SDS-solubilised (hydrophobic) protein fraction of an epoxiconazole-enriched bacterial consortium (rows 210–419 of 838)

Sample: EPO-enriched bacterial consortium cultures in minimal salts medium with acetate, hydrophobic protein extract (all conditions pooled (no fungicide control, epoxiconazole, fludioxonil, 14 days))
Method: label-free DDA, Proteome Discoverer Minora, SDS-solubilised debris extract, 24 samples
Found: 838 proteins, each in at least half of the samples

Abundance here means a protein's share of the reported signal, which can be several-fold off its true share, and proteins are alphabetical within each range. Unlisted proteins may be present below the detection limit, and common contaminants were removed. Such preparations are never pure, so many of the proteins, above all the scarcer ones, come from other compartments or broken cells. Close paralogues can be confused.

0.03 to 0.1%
aapJ (General L-amino acid-binding periplasmic protein AapJ) from Rhizobium johnstonii: annotated in: periplasm; acnM (Aconitate hydratase A) from Cupriavidus necator; acpP (Acyl carrier protein) from Methylobacillus flagellatus: annotated in: cytoplasm; actP (Cation/acetate symporter ActP) from Yersinia pseudotuberculosis: annotated in: cell inner membrane; ahcY (Adenosylhomocysteinase) from Variovorax paradoxus: annotated in: cytoplasm; ahcY (Adenosylhomocysteinase) from Herminiimonas arsenicoxydans: annotated in: cytoplasm; argB (Acetylglutamate kinase) from Paracidovorax citrulli: annotated in: cytoplasm; argG (Argininosuccinate synthase) from Acidovorax sp.: annotated in: cytoplasm; argS (Arginine--tRNA ligase) from Paracidovorax citrulli: annotated in: cytoplasm.
aspS (Aspartate--tRNA(Asp/Asn) ligase) from Cupriavidus pinatubonensis: annotated in: cytoplasm; atoB (Acetyl-CoA acetyltransferase) from Pseudomonas aeruginosa: annotated in: cytoplasm; atpA (ATP synthase subunit alpha) from Pseudomonas aeruginosa: annotated in: cell inner membrane; atpA (ATP synthase subunit alpha) from Pasteurella multocida: annotated in: cell inner membrane; atpA (ATP synthase subunit alpha) from Herminiimonas arsenicoxydans: annotated in: cell inner membrane; atpA (ATP synthase subunit alpha) from Orientia tsutsugamushi: annotated in: cell inner membrane; atpA2 (ATP synthase subunit alpha 2) from Dinoroseobacter shibae: annotated in: cell inner membrane; atpG (ATP synthase gamma chain) from Paracidovorax citrulli: annotated in: cell inner membrane; bipA (Large ribosomal subunit assembly factor BipA) from Haemophilus influenzae: annotated in: cytoplasm.
carB (Carbamoyl phosphate synthase large chain) from Ralstonia nicotianae; clpB (Chaperone protein ClpB) from Nitrosomonas europaea: annotated in: cytoplasm; der (GTPase Der) from Delftia acidovorans; der (GTPase Der) from Ralstonia pickettii; dnaJ (Chaperone protein DnaJ) from Methylobacillus flagellatus: annotated in: cytoplasm; dnaK (Chaperone protein DnaK) from Methylovorus sp.; engB (Probable GTP-binding protein EngB) from Methylobacillus flagellatus; eno (Enolase) from Methylobacillus flagellatus: annotated in: cytoplasm and secreted; fusA (Elongation factor G) from Aliarcobacter butzleri: annotated in: cytoplasm.
gatA (Glutamyl-tRNA(Gln) amidotransferase subunit A) from Methylobacillus flagellatus; gatA (Glutamyl-tRNA(Gln) amidotransferase subunit A) from Marinobacter nauticus; glmM (Phosphoglucosamine mutase) from Acidovorax ebreus; glmS (Glutamine--fructose-6-phosphate aminotransferase [isomerizing]) from Legionella pneumophila: annotated in: cytoplasm; glyA (Serine hydroxymethyltransferase) from Bordetella petrii: annotated in: cytoplasm; glyA (Serine hydroxymethyltransferase) from Methylobacillus flagellatus: annotated in: cytoplasm; groEL (Chaperonin GroEL) from Aliarcobacter butzleri: annotated in: cytoplasm; groEL (Chaperonin GroEL) from Paraburkholderia phymatum: annotated in: cytoplasm; groEL (Chaperonin GroEL) from Desulfovibrio desulfuricans: annotated in: cytoplasm.
groEL (Chaperonin GroEL) from Magnetococcus marinus: annotated in: cytoplasm; guaA (GMP synthase [glutamine-hydrolyzing]) from Methylibium petroleiphilum; guaC (GMP reductase) from Acidovorax ebreus; hisS (Histidine--tRNA ligase) from Acidovorax sp.: annotated in: cytoplasm; hpd (4-hydroxyphenylpyruvate dioxygenase) from Pseudomonas sp.; hppA (K(+)-insensitive pyrophosphate-energized proton pump) from Caulobacter vibrioides: annotated in: cell inner membrane; hppA (K(+)-insensitive pyrophosphate-energized proton pump) from Rhodopseudomonas palustris: annotated in: cell membrane; htpG (Chaperone protein HtpG) from Ralstonia nicotianae: annotated in: cytoplasm; htpG (Chaperone protein HtpG) from Acinetobacter baylyi: annotated in: cytoplasm.
ilvC (Ketol-acid reductoisomerase (NADP(+))) from Methylobacillus flagellatus; ilvD1 (Dihydroxy-acid dehydratase 1) from Burkholderia lata; katG (Catalase-peroxidase) from Ralstonia pickettii; lepA (Elongation factor 4) from Paracidovorax citrulli: annotated in: cell inner membrane; leuA (2-isopropylmalate synthase) from Paracidovorax citrulli: annotated in: cytoplasm; leuC (3-isopropylmalate dehydratase large subunit) from Acidovorax ebreus; leuS (Leucine--tRNA ligase) from Acidovorax sp.: annotated in: cytoplasm; lon (Lon protease) from Shigella dysenteriae: annotated in: cytoplasm; lysS (Lysine--tRNA ligase) from Variovorax paradoxus: annotated in: cytoplasm.
metE (5-methyltetrahydropteroyltriglutamate--homocysteine methyltransferase) from Burkholderia vietnamiensis; metE (5-methyltetrahydropteroyltriglutamate--homocysteine methyltransferase) from Alcanivorax borkumensis; metE (5-methyltetrahydropteroyltriglutamate--homocysteine methyltransferase) from Thiobacillus denitrificans; metK (S-adenosylmethionine synthase) from Paracidovorax citrulli: annotated in: cytoplasm; metK (S-adenosylmethionine synthase) from Herminiimonas arsenicoxydans: annotated in: cytoplasm; nuoD (NADH-quinone oxidoreductase subunit D) from Delftia acidovorans: annotated in: cell inner membrane; nuoD (NADH-quinone oxidoreductase subunit D) from Paracidovorax citrulli: annotated in: cell inner membrane; nuoD (NADH-quinone oxidoreductase subunit D) from Methylobacillus flagellatus: annotated in: cell inner membrane; nuoK (NADH-quinone oxidoreductase subunit K) from Paracidovorax citrulli: annotated in: cell inner membrane.
pgk (Phosphoglycerate kinase) from Acidovorax ebreus: annotated in: cytoplasm; plsY (Glycerol-3-phosphate acyltransferase) from Methylobacillus flagellatus: annotated in: cell inner membrane; prpC (2-methylcitrate synthase) from Cupriavidus necator; purC (Phosphoribosylaminoimidazole-succinocarboxamide synthase) from Albidiferax ferrireducens; pyrC (Dihydroorotase) from Delftia acidovorans; pyrG (CTP synthase) from Delftia acidovorans; recA (Protein RecA) from Methylobacillus flagellatus: annotated in: cytoplasm; rho (Transcription termination factor Rho) from Xylella fastidiosa; rho (Transcription termination factor Rho) from Chromobacterium violaceum.
rplA (Large ribosomal subunit protein uL1) from Methylobacillus flagellatus; rplE (Large ribosomal subunit protein uL5) from Acidovorax ebreus; rplF (Large ribosomal subunit protein uL6) from Aliarcobacter butzleri; rplK (Large ribosomal subunit protein uL11) from Methylobacillus flagellatus; rplM (Large ribosomal subunit protein uL13) from Delftia acidovorans; rplN (Large ribosomal subunit protein uL14) from Aliarcobacter butzleri; rplP (Large ribosomal subunit protein uL16) from Methylobacillus flagellatus; rplQ (Large ribosomal subunit protein bL17) from Aliarcobacter butzleri; rplQ (Large ribosomal subunit protein bL17) from Methylobacillus flagellatus.
rplR (Large ribosomal subunit protein uL18) from Methylobacillus flagellatus; rplS (Large ribosomal subunit protein bL19) from Campylobacter curvus; rplT (Large ribosomal subunit protein bL20) from Methylobacillus flagellatus; rplU (Large ribosomal subunit protein bL21) from Aliarcobacter butzleri; rplY (Large ribosomal subunit protein bL25) from Nautilia profundicola; rpmB (Large ribosomal subunit protein bL28) from Aliarcobacter butzleri; rpmD (Large ribosomal subunit protein uL30) from Rhodospirillum rubrum; rpoB (DNA-directed RNA polymerase subunit beta) from Verminephrobacter eiseniae; rpoC (DNA-directed RNA polymerase subunit beta') from Bordetella avium.
rpsD (Small ribosomal subunit protein uS4) from Aliarcobacter butzleri; rpsD (Small ribosomal subunit protein uS4) from Campylobacter concisus; rpsE (Small ribosomal subunit protein uS5) from Aliarcobacter butzleri; rpsG (Small ribosomal subunit protein uS7) from Methylobacillus flagellatus; rpsM (Small ribosomal subunit protein uS13) from Methylobacillus flagellatus; rpsP (Small ribosomal subunit protein bS16) from Delftia acidovorans; serS (Serine--tRNA ligase) from Paracidovorax citrulli: annotated in: cytoplasm; sodB (Superoxide dismutase [Mn/Fe]) from Methylomonas sp.; tal (Transaldolase) from Agrobacterium fabrum: annotated in: cytoplasm.
tal (Transaldolase) from Methylomonas aminofaciens: annotated in: cytoplasm; tolB (Tol-Pal system protein TolB) from Polaromonas sp.: annotated in: periplasm; trpD (Anthranilate phosphoribosyltransferase) from Delftia acidovorans; tsf (Elongation factor Ts) from Aliarcobacter butzleri: annotated in: cytoplasm; tuf (Elongation factor Tu) from Porphyromonas gingivalis: annotated in: cytoplasm; tuf (Elongation factor Tu) from Moorella thermoacetica: annotated in: cytoplasm; tuf (Elongation factor Tu) from Aliarcobacter butzleri: annotated in: cytoplasm; yeaG (Serine/threonine kinase YeaG) from Escherichia coli: annotated in: cytoplasm.

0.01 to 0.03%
acoD (Acetaldehyde dehydrogenase 2) from Cupriavidus necator; adk (Adenylate kinase) from Methylobacillus flagellatus: annotated in: cytoplasm; ahpC (Alkyl hydroperoxide reductase C) from Escherichia coli: annotated in: cytoplasm; alaS (Alanine--tRNA ligase) from Desulfotalea psychrophila: annotated in: cytoplasm; alaS (Alanine--tRNA ligase) from Delftia acidovorans: annotated in: cytoplasm; argF (Ornithine carbamoyltransferase) from Dechloromonas aromatica: annotated in: cytoplasm; argG (Argininosuccinate synthase) from Pseudomonas putida: annotated in: cytoplasm; argG (Argininosuccinate synthase) from Aliarcobacter butzleri: annotated in: cytoplasm; aroC (Chorismate synthase) from Acidovorax ebreus; aspS (Aspartate--tRNA(Asp/Asn) ligase) from Acidovorax ebreus: annotated in: cytoplasm; atpA (ATP synthase subunit alpha) from Phocaeicola vulgatus: annotated in: cell inner membrane; atpC (ATP synthase epsilon chain) from Acidovorax sp.: annotated in: cell inner membrane; atpD (ATP synthase subunit beta) from Sphingopyxis alaskensis: annotated in: cell inner membrane; atpD (ATP synthase subunit beta) from Geobacter sulfurreducens: annotated in: cell inner membrane; atpD (ATP synthase subunit beta) from Nitratiruptor sp.: annotated in: cell inner membrane; atpG (ATP synthase gamma chain) from Aliarcobacter butzleri: annotated in: cell inner membrane; cheB1 (Protein-glutamate methylesterase/protein-glutamine glutaminase 1) from Albidiferax ferrireducens: annotated in: cytoplasm; clpB (Chaperone protein ClpB) from Neisseria meningitidis: annotated in: cytoplasm; cysA (Sulfate/thiosulfate import ATP-binding protein CysA) from Acinetobacter baylyi: annotated in: cell inner membrane; cysS (Cysteine--tRNA ligase) from Delftia acidovorans: annotated in: cytoplasm; dcd (dCTP deaminase) from Acidovorax sp.; dnaK (Chaperone protein DnaK) from Methylobacillus flagellatus; dnaK (Chaperone protein DnaK) from Aliarcobacter butzleri; dnaK (Chaperone protein DnaK) from Ralstonia pickettii; eno (Enolase) from Burkholderia ambifaria: annotated in: cytoplasm and secreted; fbp1 (Fructose-1,6-bisphosphatase class 1 1) from Cupriavidus necator: annotated in: cytoplasm; folE2 (GTP cyclohydrolase FolE2) from Methylobacillus flagellatus; frcB (Fructose import binding protein FrcB) from Rhizobium meliloti: annotated in: periplasm; ftsH (ATP-dependent zinc metalloprotease FtsH) from Clostridium novyi: annotated in: cell membrane.
fusA (Elongation factor G) from Trichlorobacter lovleyi: annotated in: cytoplasm; gatB (Aspartyl/glutamyl-tRNA(Asn/Gln) amidotransferase subunit B) from Thiobacillus denitrificans; glcB (Malate synthase G) from Brucella ovis: annotated in: cytoplasm; glmM (Phosphoglucosamine mutase) from Polynucleobacter asymbioticus; glmS (Glutamine--fructose-6-phosphate aminotransferase [isomerizing]) from Ralstonia nicotianae: annotated in: cytoplasm; glyQ (Glycine--tRNA ligase alpha subunit) from Methylobacillus flagellatus: annotated in: cytoplasm; glyS (Glycine--tRNA ligase beta subunit) from Delftia acidovorans: annotated in: cytoplasm; groEL (Chaperonin GroEL) from Clostridium botulinum: annotated in: cytoplasm; guaA (GMP synthase [glutamine-hydrolyzing]) from Neisseria meningitidis; hisA (1-(5-phosphoribosyl)-5-[(5-phosphoribosylamino)methylideneamino] imidazole-4-carboxamide isomerase) from Polynucleobacter necessarius: annotated in: cytoplasm; hprK (HPr kinase/phosphorylase) from Delftia acidovorans; hslU (ATP-dependent protease ATPase subunit HslU) from Paracidovorax citrulli: annotated in: cytoplasm; hutU (Urocanate hydratase) from Ralstonia nicotianae: annotated in: cytoplasm; icd (Isocitrate dehydrogenase [NADP]) from Sphingobium yanoikuyae; icd (Isocitrate dehydrogenase [NADP]) from Azotobacter vinelandii: annotated in: cytoplasm; infB (Translation initiation factor IF-2) from Neisseria gonorrhoeae: annotated in: cytoplasm; infB (Translation initiation factor IF-2) from Methylobacillus flagellatus: annotated in: cytoplasm; leuB (3-isopropylmalate dehydrogenase) from Ralstonia nicotianae: annotated in: cytoplasm; leuD (3-isopropylmalate dehydratase small subunit) from Cupriavidus pinatubonensis; lldD (L-lactate dehydrogenase) from Haemophilus influenzae: annotated in: cell inner membrane; lpd (Dihydrolipoyl dehydrogenase) from Pseudomonas fluorescens: annotated in: cytoplasm; metK (S-adenosylmethionine synthase) from Methylibium petroleiphilum: annotated in: cytoplasm; napA (Periplasmic nitrate reductase) from Bradyrhizobium sp.: annotated in: periplasm; pheS (Phenylalanine--tRNA ligase alpha subunit) from Delftia acidovorans: annotated in: cytoplasm; pnp (Polyribonucleotide nucleotidyltransferase) from Albidiferax ferrireducens: annotated in: cytoplasm; proA (Gamma-glutamyl phosphate reductase) from Methylobacillus flagellatus: annotated in: cytoplasm; proS (Proline--tRNA ligase) from Nitrosospira multiformis: annotated in: cytoplasm; proS (Proline--tRNA ligase) from Acidovorax ebreus: annotated in: cytoplasm; purM (Phosphoribosylformylglycinamidine cyclo-ligase) from Polaromonas sp.: annotated in: cytoplasm.
purT (Formate-dependent phosphoribosylglycinamide formyltransferase) from Mycolicibacterium gilvum; purT (Formate-dependent phosphoribosylglycinamide formyltransferase) from Delftia acidovorans; putA (Bifunctional protein PutA) from Salmonella typhimurium; pyrB (Aspartate carbamoyltransferase catalytic subunit) from Acidovorax sp.; pyrF (Orotidine 5'-phosphate decarboxylase) from Delftia acidovorans; pyrG (CTP synthase) from Paracidovorax citrulli; R03301 (Probable sugar-binding periplasmic protein) from Rhizobium meliloti: annotated in: periplasm; recA (Protein RecA) from Mannheimia haemolytica: annotated in: cytoplasm; rplA (Large ribosomal subunit protein uL1) from Enterococcus faecalis; rplK (Large ribosomal subunit protein uL11) from Aliarcobacter butzleri; rplL (Large ribosomal subunit protein bL12) from Rhodospirillum rubrum; rplS (Large ribosomal subunit protein bL19) from Allorhizobium ampelinum; rpmC (Large ribosomal subunit protein uL29) from Methylobacillus flagellatus; rpmC (Large ribosomal subunit protein uL29) from Aliarcobacter butzleri; rpmD (Large ribosomal subunit protein uL30) from Methylobacillus flagellatus; rpoA (DNA-directed RNA polymerase subunit alpha) from Aliarcobacter butzleri; rpoC (DNA-directed RNA polymerase subunit beta') from Burkholderia vietnamiensis; rpoC (DNA-directed RNA polymerase subunit beta') from Aromatoleum aromaticum; rpsA (Small ribosomal subunit protein bS1) from Rhodopseudomonas palustris; rpsC (Small ribosomal subunit protein uS3) from Aliarcobacter butzleri; rpsJ (Small ribosomal subunit protein uS10) from Sulfurimonas denitrificans; rpsJ (Small ribosomal subunit protein uS10) from Methylobacillus flagellatus; rpsK (Small ribosomal subunit protein uS11) from Dechloromonas aromatica; rpsL (Small ribosomal subunit protein uS12) from Nitrosomonas eutropha; rpsO (Small ribosomal subunit protein uS15) from Methylobacillus flagellatus; secA (Protein translocase subunit SecA) from Paracidovorax citrulli: annotated in: cell inner membrane and cytoplasm; secA (Protein translocase subunit SecA) from Acidovorax sp.: annotated in: cell inner membrane and cytoplasm; secA (Protein translocase subunit SecA) from Actinobacillus succinogenes: annotated in: cell inner membrane and cytoplasm; serC (Phosphoserine aminotransferase) from Delftia acidovorans: annotated in: cytoplasm.
ssb (Single-stranded DNA-binding protein) from Pseudomonas aeruginosa; susC (TonB-dependent receptor SusC) from Bacteroides thetaiotaomicron: annotated in: cell outer membrane; tal (Transaldolase) from Methylobacillus flagellatus: annotated in: cytoplasm; thrS (Threonine--tRNA ligase) from Polaromonas naphthalenivorans: annotated in: cytoplasm; tig (Trigger factor) from Paracidovorax citrulli: annotated in: cytoplasm; tig (Trigger factor) from Methylobacillus flagellatus: annotated in: cytoplasm; trpA (Tryptophan synthase alpha chain) from Delftia acidovorans; tsf (Elongation factor Ts) from Methylobacillus flagellatus: annotated in: cytoplasm; tuf (Elongation factor Tu) from Symbiobacterium thermophilum: annotated in: cytoplasm; tuf (Elongation factor Tu) from Pediococcus pentosaceus: annotated in: cytoplasm; tuf1 (Elongation factor Tu) from Geobacter sulfurreducens: annotated in: cytoplasm; tufA (Elongation factor Tu) from Pseudomonas aeruginosa: annotated in: cytoplasm; ureG (Urease accessory protein UreG) from Albidiferax ferrireducens: annotated in: cytoplasm; uvrA (UvrABC system protein A) from Neisseria gonorrhoeae: annotated in: cytoplasm; ychF (Ribosome-binding ATPase YchF) from Haemophilus ducreyi; yhdZ (Uncharacterized amino-acid ABC transporter ATP-binding protein YhdZ) from Escherichia coli: annotated in: cell inner membrane.